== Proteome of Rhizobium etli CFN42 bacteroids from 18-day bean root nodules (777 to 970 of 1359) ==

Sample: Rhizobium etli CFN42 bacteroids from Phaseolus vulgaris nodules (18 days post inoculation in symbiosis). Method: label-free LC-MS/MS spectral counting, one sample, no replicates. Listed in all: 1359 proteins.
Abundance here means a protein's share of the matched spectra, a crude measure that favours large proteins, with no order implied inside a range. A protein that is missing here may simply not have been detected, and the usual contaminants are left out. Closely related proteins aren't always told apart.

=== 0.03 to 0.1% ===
aatA-1 (Aminotransferase) [A0AAN1BIK8]
aatC (Aminotransferase) [A0AAN1EJV8]
accA (Acetyl-coenzyme A carboxylase carboxyl transferase subunit alpha) [A0A7W6Y8R5]
accD (Acetyl-coenzyme A carboxylase carboxyl transferase subunit beta) [Q5VAN7]
ahcY (Adenosylhomocysteinase) [A0A7W6V8M8]
alr (Alanine racemase) [A0AAN1EJG2]
aroQ-1 (3-dehydroquinate dehydratase) [A0AAN1BES8]
aroQ-2 (3-dehydroquinate dehydratase) [A0AAN1BFI0]
cobC (threonine-phosphate decarboxylase) [A0AAN1EKB1]
corA (Magnesium transport protein CorA) [A0AAN1BCS6]
ctaC (Cytochrome c oxidase subunit 2) [A0AAN1BDH5]
cysB (Cysteine synthase) [A0AAN1EJR6]
cysN (Sulfate adenylyltransferase subunit 1) [A0AAN1EJA5]
dapF (Diaminopimelate epimerase) [A0AAN1BKJ2]
dat (Probable branched-chain-amino-acid aminotransferase) [A0AAN1BFE8]
ddlA (D-alanine--D-alanine ligase) [A0AAN1BGE3]
dnaG (DNA primase) [A0A7W6ZCB4]
fabH (Beta-ketoacyl-[acyl-carrier-protein] synthase III) [A0AAN1BEU3]
fixI (Cation transport ATPase nitrogen fixation protein FixI) [A0AAN1BNM1]
fmt (Methionyl-tRNA formyltransferase) [A0AAN1BC02]
folC (tetrahydrofolate synthase) [Q5VAN8]
fumA (Fumarate hydratase class I) [A0AAN1EK45]
gcdH (glutaryl-CoA dehydrogenase (ETF)) [A0AAN1BKG1]
gcvA-1 (Glycine-cleavage system transcriptional activator GcvA 1) [A0AAN1EL63]
GGE46_000720 (Putative secreted protein) [A0A7W6ZDM2]
GGE46_001227 (Alanine dehydrogenase) [A0A7W6ZEC0]
GGE46_001330 (Ribosomal-protein-alanine N-acetyltransferase) [A0A7W6ZFB0]
GGE46_001404 (FAD/FMN-containing dehydrogenase) [A0A7W6ZF49]
GGE46_001429 (Tetratricopeptide (TPR) repeat protein) [A0A7W6ZFP1]
GGE46_001777 (Molecular chaperone Hsp33) [A0A7W6ZFA7]
GGE46_002053 (DNA-binding response OmpR family regulator) [A0A7W7EDX2]
GGE46_002106 (Acetoacetyl-CoA reductase) [A0A7W6Y6J2]
GGE46_002124 (N-acetylglucosamine-6-phosphate deacetylase) [A0A7W6V8D6]
GGE46_002191 (pyridoxal kinase) [A0A7W6V8J7]
GGE46_002201 (Cytoplasmic protein) [A0A7W6V8J8]
GGE46_002974 (Uncharacterized membrane protein YebE (DUF533 family)) [A0A7W6VA07]
GGE46_003138 (HTH-type transcriptional regulator TtuA) [A0A7W7EF14]
GGE46_003443 (Enoyl-[acyl-carrier-protein] reductase) [A0A7W7EFI2]
GGE46_003525 (Simple sugar transport system ATP-binding protein) [A0A7W6VB38]
GGE46_003551 (Leucyl aminopeptidase) [A0A7W6ZIN1]
GGE46_003703 (Heme chaperone HemW) [A0A7W6VD26]
GGE46_003709 (Purine nucleosidase) [A0A7W7EGE4]
GGE46_004133 (Transglutaminase-like putative cysteine protease) [A0A7W7EG76]
GGE46_004857 (3-oxoacyl-[acyl-carrier protein] reductase) [A0A7W6Y9G3]
GGE46_005092 (HTH-type transcriptional regulator PcaQ) [A0A7W6VFS5]
GGE46_005297 (LacI family transcriptional regulator) [A0A7W6YC81]
GGE46_005880 (Uncharacterized protein) [A0A7W6VH92]
GGE46_006014 (HlyD family secretion protein) [A0A7W6VFQ8]
glcE (Glycolate oxidase FAD-binding subunit GlcE) [A0AAN1BD65]
glgB-1 (1,4-alpha-glucan branching enzyme GlgB) [A0AAN1BI58]
gltX (Glutamate--tRNA ligase) [A0AAN1BI84]
gluQ (Glutamyl-Q tRNA(Asp) synthetase) [A0AAN1BIU1]
gmk (Guanylate kinase) [A0A7W7EEL6]
gnd (6-phosphogluconate dehydrogenase, decarboxylating) [A0AAN1EK66]
gpsA (Glycerol-3-phosphate dehydrogenase) [A0AAN1BIV8]
groES-1 (Co-chaperonin GroES) [A0A7W6V764]
hbdA (3-hydroxybutyryl-CoA dehydrogenase) [A0AAN1BK40]
hemF (Oxygen-dependent coproporphyrinogen-III oxidase) [A0AAN1BH18]
hppA (K(+)-insensitive pyrophosphate-energized proton pump) [A0A7W6VD55]
ispDF (Bifunctional enzyme IspD/IspF) [A0AAN1BF74]
kamA (L-lysine 2,3-aminomutase) [A0AAN1BJ01]
kup-1 (Probable potassium transport system protein Kup) [A0AAN1BDI0]
leuB (3-isopropylmalate dehydrogenase) [A0A7W6ZFI9]
livG-1 (High-affinity branched-chain amino acid ABC transporter ATP-binding protein LivG 1) [A0AAN1BJ93]
lpsB2 (Putative dTDP-glucose 4,6-dehydratase) [O34302]
metC (Cystathionine beta-lyase) [A0AAN1EJP3]
minD (Septum site-determining protein MinD) [A0AAN1EMY0]
mnmG (tRNA uridine 5-carboxymethylaminomethyl modification enzyme MnmG) [A0A7W6ZFH2]
mobB (Molybdopterin-guanine dinucleotide biosynthesis protein MobB) [A0AAN1BGG4]
nanR (Transcriptional regulator NanR) [A0AAN1EN34]
nifW (Nitrogenase-stabilizing/protective protein NifW) [Q93JR5]
ntrB (histidine kinase) [A0AAN1BGG3]
nudK (GDP-mannose pyrophosphatase) [A0AAN1BE01]
NXC12_CH00030 (histidine kinase) [A0AAN1EIB4]
NXC12_CH00090 (Choline/ethanolamine kinase protein) [A0AAN1BBQ3]
NXC12_CH00180 (Lipid A transporter permease/ATP-binding protein) [A0AAN1EI18]
NXC12_CH00257 (Palmitoyl-protein thioesterase ABHD10, mitochondrial) [A0AAN1EI35]
NXC12_CH00269 (GCN5-related N-acetyltransferase protein) [A0AAN1EI54]
NXC12_CH00285 (Succinylglutamate desuccinylase/aspartoacylase protein) [A0AAN1EIC1]
NXC12_CH00402 (Lipopolysccharide assembly LptC-related protein) [A0AAN1BCM5]
NXC12_CH00497 (Aldo/keto reductase protein) [A0AAN1BCL4]
NXC12_CH00622 (dTTP/UTP pyrophosphatase) [A0AAN1BCT3]
NXC12_CH00658 (FAD-NAD(P)-binding domain-containing protein) [A0AAN1EIT4]
NXC12_CH00661 (histidine kinase) [A0AAN1BE58]
NXC12_CH00666 (LuxR family transcriptional regulator protein) [A0AAN1BD20]
NXC12_CH00853 (Lipoprotein) [A0AAN1BD98]
NXC12_CH00864 (3-deoxy-D-manno-octulosonic acid transferase) [A0AAN1BCT6]
NXC12_CH00875 (3-oxoacyl-(Acyl-carrier-protein) reductase protein) [A0AAN1BD86]
NXC12_CH00905 (Membrane protein DUF2207) [A0AAN1BDA3]
NXC12_CH00922 (Lectin-like protein BA14k) [A0AAN1BEF8]
NXC12_CH00968 (Phosphate transport regulator protein) [A0AAN1BD50]
NXC12_CH01114 (Activator of Hsp90 ATPase 1 family protein) [A0AAN1EIZ2]
NXC12_CH01355 (Aminoglycoside phosphotransferase protein) [A0AAN1BDM7]
NXC12_CH01364 (Glutamine synthetase GlnA protein) [A0AAN1EJG5]
NXC12_CH01456 (Uncharacterized protein) [A0AAN1EJJ5]
NXC12_CH01459 (NUDIX hydrolase domain-containing protein) [A0AAN1BFL3]
NXC12_CH01510 (DNA polymerase III chi subunit HolC protein) [A0AAN1BEP0]
NXC12_CH01637 (Cytochrome P450 protein) [A0AAN1EJG1]
NXC12_CH01674 (RNA-metabolising metallo-beta-lactamase hydrolase protein) [A0AAN1EJE9]
NXC12_CH01788 (Peroxidase-related protein) [A0AAN1BF31]
NXC12_CH01800 (Oxidoreductase protein) [A0AAN1BEM5]
NXC12_CH01916 (P-loop NTPase domain-containing protein) [A0AAN1BFA3]
NXC12_CH01964 (aspartate transaminase) [A0AAN1BFD4]
NXC12_CH01986 (Uncharacterized protein) [A0AAN1BF13]
NXC12_CH02044 (Voltage-gated potassium channel beta subunit protein) [A0AAN1BEY6]
NXC12_CH02091 (Oxidoreductase protein) [A0AAN1BFQ4]
NXC12_CH02262 (MerR family transcriptional regulator protein) [A0AAN1BFT5]
NXC12_CH02366 (GCN5-related N-acetyltransferase protein) [A0AAN1BFK3]
NXC12_CH02380 (UPF0283 membrane protein NXC12_CH02380) [A0AAN1BFR9]
NXC12_CH02436 (L,D-transpeptidase domain-containing protein) [A0AAN1EKE3]
NXC12_CH02449 (DeoR family transcriptional regulator protein) [A0AAN1BFX9]
NXC12_CH02517 (Oxidoreductase protein) [A0AAN1EKE1]
NXC12_CH02519 (beta-mannosidase) [A0AAN1BG24]
NXC12_CH02650 (Dihydrofolate reductase-like protein) [A0AAN1BGA1]
NXC12_CH03004 (DUF4174 domain-containing protein) [A0AAN1BGT3]
NXC12_CH03005 (Uncharacterized protein) [A0AAN1BGS0]
NXC12_CH03123 (histidine kinase) [A0AAN1EKW0]
NXC12_CH03127 (Metallo-beta-lactamase family hydrolase protein) [A0AAN1BIL9]
NXC12_CH03174 (NUDIX hydrolase domain-containing protein) [A0AAN1BIP3]
NXC12_CH03225 (Ancillary SecYEG translocon subunit) [A0AAN1BHR8]
NXC12_CH03340 (Glycosyltransferase family 2 protein) [A0AAN1EL31]
NXC12_CH03341 (Glycosyltransferase family 2 protein) [A0AAN1EKX9]
NXC12_CH03363 (Ring-cleaving dioxygenase protein) [A0AAN1BI02]
NXC12_CH03423 (RND family efflux transporter protein) [A0AAN1BHK0]
NXC12_CH03437 (Urea ABC transporter ATP-binding protein UrtE) [A0AAN1BHK3]
NXC12_CH03598 (4-hydroxybenzoyl-CoA thioesterase protein) [A0AAN1BHU3]
NXC12_CH03607 (Luciferase-like monooxygenase) [A0AAN1ELB5]
NXC12_CH03627 (DUF4164 family protein) [A0AAN1BJJ7]
NXC12_CH03663 (Thiamine monophosphate synthase protein) [A0AAN1BI16]
NXC12_CH03714 (Uncharacterized protein) [A0AAN1EL87]
NXC12_CH03748 (Tetratricopeptide repeat-containing protein) [A0AAN1ELA9]
NXC12_CH03774 (Ribosomal N-acetyltransferase protein) [A0AAN1ELB2]
NXC12_CH03818 (FGGY family carbohydrate kinase protein) [A0AAN1BIF5]
NXC12_CH03907 (Nitrilase/cyanide hydratase protein) [A0AAN1ELL2]
NXC12_CH03962 (Cupin 5 domain-containing protein) [A0AAN1BJ50]
NXC12_CH04014 (HTH-type transcriptional regulator TtuA) [A0AAN1ELJ0]
NXC12_CH04129 (Outer membrane lipoprotein carrier protein LolA) [A0AAN1BIV4]
NXC12_CH04186 (RNA-binding S4 domain-containing protein) [A0AAN1ELP4]
NXC12_CH04281 (Lipopolysccharide assembly LptE family protein) [A0AAN1BJ47]
NXC12_PA00032 (Neuraminidase protein) [A0AAN1ELT7]
NXC12_PA00127 (Nitrilotriacetate monooxygenase component A protein) [A0AAN1BJE1]
NXC12_PA00143 (Glycerophosphoryl diester phosphodiesterase protein) [A0AAN1BJF1]
NXC12_PB00053 (GntR family transcriptional regulator protein) [A0AAN1EM00]
NXC12_PB00079 (3-sulfinopropanoyl-CoA desulfinase) [A0AAN1BJM5]
NXC12_PB00221 (LacI family transcriptional regulator protein) [A0AAN1BJZ9]
NXC12_PC00041 (Oligopeptide ABC transporter ATP-binding protein) [A0AAN1BKE5]
NXC12_PC00043 (UDP-glucose/GDP-mannose dehydrogenase family protein) [A0AAN1BK35]
NXC12_PC00061 (DUF2384 domain-containing protein) [A0AAN1EML0]
NXC12_PC00163 (SAM-dependent methyltransferase protein) [A0AAN1BKL9]
NXC12_PC00339 (HpcH/HpaI-like aldolase protein) [A0AAN1BM81]
NXC12_PC00351 (Concanavalin A-like lectin/glucanase family protein) [A0AAN1EMH6]
NXC12_PC00356 (L-seryl-tRNA selenium transferase protein) [A0AAN1BKL4]
NXC12_PC00396 (Alanine racemase domain-containing protein) [A0AAN1EMJ3]
NXC12_PC00419 (Tryptophan 2-monooxygenase) [A0AAN1BL81]
NXC12_PC00447 (Short-chain dehydrogenase protein) [A0AAN1BKS6]
NXC12_PE00403 (Thiamine pyrophosphate family protein) [A0AAN1BMM7]
NXC12_PE00414 (RND family efflux transporter protein) [A0AAN1ENF4]
NXC12_PE00415 (RND family efflux transporter protein) [A0AAN1BMK0]
NXC12_PE00527 (LysR family transcriptional regulator protein) [A0AAN1BN68]
NXC12_PE00781 (Crp family transcriptional regulator protein) [A0AAN1BNA6]
NXC12_PE00813 (Crp family transcriptional regulator protein) [A0AAN1BNN1]
otsA (Trehalose-6-phosphate synthase) [Q66Q98]
phnN (Ribose 1,5-bisphosphate phosphokinase PhnN) [A0AAN1EI34]
prfA (Peptide chain release factor 1) [A0AAN1BIS0]
pyrB (Aspartate carbamoyltransferase) [A0AAN1BET8]
pyrD (Dihydroorotate dehydrogenase (quinone)) [A0A7W6ZF11]
pyrE (Orotate phosphoribosyltransferase) [A0A7W6YCB7]
pyrF (Orotidine 5'-phosphate decarboxylase) [A0AAN1EI67]
qmcA (Protein QmcA) [A0AAN1BIK2]
queG (Epoxyqueuosine reductase) [A0AAN1BBY3]
rbsR (Ribose operon regulator RbsR) [A0AAN1BE49]
recG (ATP-dependent DNA helicase RecG) [A0AAN1BF41]
repB (RepB) [Q8KY10]
repB-5_2 (Plasmid partitioning protein RepB 5-2) [A0AAN1ENF9]
rlmJ (Ribosomal RNA large subunit methyltransferase J) [A0AAN1BFI5]
rluD (Pseudouridine synthase) [A0AAN1BHL0]
rmiA (RmiA) [Q5G7J4]
rmiB (Efflux pump membrane transporter) [Q5G7J3]
rnr (Ribonuclease R) [A0A7W6VDB6]
rplA (Large ribosomal subunit protein uL1) [A0A7W6VDC4]
rplB (Large ribosomal subunit protein uL2) [A0A7W6ZLW8]
rpmD (Large ribosomal subunit protein uL30) [A0AAN1EJH7]
rpsH (Small ribosomal subunit protein uS8) [A0A7W6Y911]
sdhB (Succinate dehydrogenase iron-sulfur subunit) [A0AAN1BIQ5]
soxB-1 (Sarcosine oxidase subunit beta) [A0AAN1BIA7]
sucB (Dihydrolipoyllysine-residue succinyltransferase component of 2-oxoglutarate dehydrogenase complex) [A0AAN1BJ55]
suhB-1 (Inositol-1-monophosphatase) [A0AAN1BIE0]
tig (Trigger factor) [A0AAN1BEV7]
trpS (Tryptophan--tRNA ligase) [A0AAN1BDB6]
ttuD (Hydroxypyruvate reductase) [A0AAN1BEX4]
tyrS (Tyrosine--tRNA ligase) [A0A7W6V5Y3]
virB10 (VirB10) [Q9RP09]
xylA (Xylose isomerase) [A0AAN1ELB6]
xynB (Beta-xylosidase) [A0AAN1EKG9]